Title: Fatty acids and bile acids in stool from children with ulcerative colitis in remission at week 4 (C18 LC-MS, negative mode)

Children newly diagnosed with ulcerative colitis gave stool during their first year of care. After diagnosis they were treated with mesalamine, with or without corticosteroids first. These samples were collected at week 4 from children whose disease was inactive by the Pediatric Ulcerative Colitis Activity Index. Methanol extracts were measured by reversed-phase LC-MS in negative ion mode, which suits free fatty acids, bile acids and oxylipins.

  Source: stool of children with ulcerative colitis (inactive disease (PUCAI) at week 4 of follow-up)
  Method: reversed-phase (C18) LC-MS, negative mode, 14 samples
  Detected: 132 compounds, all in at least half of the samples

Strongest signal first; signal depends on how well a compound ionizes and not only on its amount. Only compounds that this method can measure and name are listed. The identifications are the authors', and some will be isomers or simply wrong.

  10-Hydroxystearic acid
  Oleic acid
  Linoleic acid
  Palmitic acid
  Deoxycholic acid
  Chenodeoxycholic acid
  Stearic acid
  Isodeoxycholic acid
  Lithocholic acid
  Juniperic acid
  Margaric acid
  Eicosatrienoic acid
  Palmitoleic acid
  alpha-Linolenic acid
  Arachidonic acid
  Cholic acid
  Myristic acid
  Pentadecanoic acid
  Arachidic acid
  Eicosenoic acid
  Docosapentaenoic acid
  Hexose
  Adrenic acid
  3-Ketodeoxycholic acid
  alpha-Muricholic acid
  Phenyllactic acid
  FA 20:2
  Apocholic acid or 12-Ketodeoxycholic acid
  2-Hydroxypalmitic acid
  Isolithocholic acid	seen in 13 of 14
  Hyodeoxycholic acid
  FA 17:1
  Hyocholic acid
  7-Ketodeoxycholic acid
  Docosahexaenoic acid
  Urobilin	seen in 13 of 14
  FA 24:1
  Oleanolic acid
  Erucic acid
  FA 19:1
  9,10-DiHOME
  12,13-DiHOME
  Azelaic acid
  EPA
  Glycochenodeoxycholic acid
  Phytanic acid
  3-Hydroxydecanoic acid
  2-Hydroxyoctanoic acid
  13-HODE
  4-Hydroxyphenylacetic acid
  Nonadecanoic acid
  Isoallolithocholic acid	seen in 13 of 14
  Dehydroepiandrosterone sulfate	seen in 11 of 14
  Maslinic acid
  Palmitoylethanolamide
  Lauric acid
  Glycodeoxycholic acid	seen in 13 of 14
  4-Hydroxystyrene
  Carnosol	seen in 12 of 14
  Glycocholic acid
  Glu-Cholic acid
  Levulinic acid
  alpha-CEHC	seen in 10 of 14
  Phe-Deoxycholic acid
  Glu-Deoxycholic acid
  Taurocholic acid
  Sebacic acid
  17-Methylstearic acid
  3-Methyladipic acid
  Hexadecanedioic acid
  Myristoleic acid
  Hydrocinnamic acid
  Phe-Cholic acid
  Undecanedioic acid
  Trp-Deoxycholic acid
  Taurochenodeoxycholic acid
  Trp-Cholic acid
  Tetradecanedioic acid
  Taurodeoxycholic acid
  Salicylic acid
  Thr-Cholic acid
  Dodecanedioic acid
  Ribothymidine
  Tridecylic acid
  Asp-Cholic acid
  2-Hydroxymyristic acid
  Glu-Chenodeoxycholic acid
  Glycolithocholic acid	seen in 13 of 14
  Lys-Chenodeoxycholic acid	seen in 12 of 14
  Phe-Chenodeoxycholic acid
  N-Acetyltyrosine
  Methyl dodecanoate
  Taurolithocholic acid
  Met-Chenodeoxycholic acid
  Gln-Cholic acid	seen in 13 of 14
  Thr-Deoxycholic acid
  Ala-Deoxycholic acid	seen in 12 of 14
  Cinnamoylglycine
  Porphobilinogen
  Saccharin
  Tyr-Chenodeoxycholic acid
  Tyr-Cholic acid
  Capric acid
  Glycoursodeoxycholic acid
  Indoleacetic acid
  Phenylacetylglutamine
  Asp-Deoxycholic acid
  His-Deoxycholic acid	seen in 12 of 14
  9-cis-Retinoic acid
  Asn-Deoxycholic acid
  Met-Cholic acid
  Asn-Cholic acid	seen in 12 of 14
  N-Acetylalanine
  Eicosanedioic acid
  Thr-Chenodeoxycholic acid
  Tyr-Ursodeoxycholic acid or Tyr-Hyodeoxycholic acid
  15-HETE
  12-HETE
  5-HETE
  Citrulline-Deoxycholic acid	seen in 11 of 14
  Dehydrolithocholic acid
  2-Hydroxystearic acid
  11-HETE
  2-Furoylglycine
  Acesulfame	seen in 9 of 14
  5-Dodecenoic acid
  Carboxyibuprofen
  3-Hydroxyhexanoic acid
  9-HETE	seen in 11 of 14
  Caprylic acid
  5,6-DiHETE
  Heptanoic acid	seen in 10 of 14

10-Hydroxystearic acid, which gut bacteria make by adding water across the double bond of oleic acid, ranks alongside the common dietary fatty acids. The secondary bile acids deoxycholic and lithocholic acid, which bacteria form by 7α-dehydroxylation, rank above the primary bile acid cholic acid. Many bile acids conjugated to amino acids other than glycine and taurine are also detected; gut bacteria produce these.